## Succinate dehydrogenase cytochrome b560 subunit, mitochondrial (Sdhc) in Rattus norvegicus [Q641Z9]

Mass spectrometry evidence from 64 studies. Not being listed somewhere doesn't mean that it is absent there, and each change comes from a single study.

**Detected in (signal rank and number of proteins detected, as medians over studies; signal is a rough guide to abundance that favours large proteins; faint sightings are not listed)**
* heart left ventricle	rank 480 of 3300 (4 studies, 230 to 1700)
* heart	rank 560 of 4200 (9 studies, middle half 310 to 740)
* left ventricle	rank 680 of 5400 (1 study)
* cerebral cortex	rank 590 of 3900 (1 study)
* cultured neuronal cells	rank 860 of 6300 (1 study)
* submandibular gland	rank 780 of 4700 (1 study)
* right ventricle	rank 840 of 5300 (1 study)
* primary hepatocytes	rank 540 of 2200 (1 study)
* atrial cardiomyocytes	rank 830 of 4400 (1 study)
* medial amygdala	rank 1000 of 4500 (1 study)
* spinal dorsal horn	rank 660 of 1700 (1 study)
* INS-1E cells	rank 1700 of 10000 (1 study)
* biotube graft	rank 700 of 1600 (1 study)
* cardiomyocyte-neuron co-culture	rank 890 of 2500 (1 study)
* cochlea	rank 910 of 2000 (1 study)
* neocortex	rank 1200 of 3300 (1 study)
* primitive heart tube	rank 1800 of 7100 (1 study)
* kidney tubules	rank 1600 of 5900 (1 study)
* left atrium	rank 1600 of 5600 (1 study)
* right atrium	rank 1600 of 5700 (1 study)
* bone marrow mesenchymal stromal cells	rank 1900 of 7300 (1 study)
* kidney	rank 1800 of 6200 (4 studies, 1200 to 3200)
* thymus	rank 1400 of 3800 (1 study)
* cardiomyocytes	rank 1300 of 3500 (2 studies, 1300 to 1400)
* cerebellar white matter	rank 1700 of 4900 (1 study)
* hippocampus	rank 1600 of 4400 (8 studies, middle half 1200 to 2500)
* astrocytes	rank 1500 of 3700 (1 study)
* cerebellum molecular layer	rank 1900 of 5100 (1 study)
* colon	rank 1200 of 1800 (1 study)
* heart primordium	rank 2300 of 7200 (1 study)
* liver	rank 1700 of 3900 (6 studies, 880 to 2000)
* spermatocytes	rank 1900 of 4300 (1 study)
* brain	rank 1800 of 3300 (3 studies, 1200 to 2600)
* glomerulus	rank 2600 of 6200 (1 study)
* spermatids	rank 2200 of 4200 (1 study)
* Sertoli cells	rank 2200 of 4400 (1 study)
* PC12 cells	rank 2000 of 3600 (1 study)
* spinal cord	rank 2800 of 6700 (2 studies, 2400 to 3200)
* frontal cortex	rank 2700 of 5800 (2 studies, 1400 to 4000)
* trigeminal ganglion	rank 3300 of 4800 (1 study)
* neurointermediate lobe of pituitary	rank 4900 of 7400 (2 studies)

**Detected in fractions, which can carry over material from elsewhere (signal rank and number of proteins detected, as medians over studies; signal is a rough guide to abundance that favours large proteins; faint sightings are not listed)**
* INS-1E cells, membranes	rank 960 of 9300 (1 study)
* liver, microsomes	rank 1300 of 5400 (1 study)

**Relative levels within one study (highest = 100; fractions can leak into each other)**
* left ventricle 100, right ventricle 74, right atrium 23, left atrium 18
* kidney 100, testis 12
* tumor cell spheroids 100, microvascular fragment spheroids 40
* fractions of INS-1E cells: membranes 100, whole 52, nucleus 15

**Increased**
* cryoapplication spinal cord injury site vs intact (15 h), in spinal cord of adult Sprague-Dawley rats: 1.6-fold (n=2)

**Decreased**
* Tbx18 transduction vs GFP transduction, in neonatal rat ventricular myocytes in culture: 1.3-fold (n=5)

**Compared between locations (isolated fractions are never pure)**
* cardiac fibroblasts vs cardiomyocytes, in Rattus norvegicus: 2.9-fold lower (n=3)
* membrane fraction vs total lysate, in Rattus norvegicus INS-1E cells: 1.5-fold higher (n=3)
* nucleus vs total lysate, in Rattus norvegicus INS-1E cells: 3.4-fold lower (n=3)
* left atrium vs left ventricle, in heart tissue of rats: 4.6-fold lower (n=3)
* lung vs kidney, in Rattus norvegicus: quantified only in kidney (n=4)
* right atrium vs right ventricle, in heart tissue of rats: 3.2-fold lower (n=3)
* testis vs kidney, in Rattus norvegicus: 5.3-fold lower (n=4)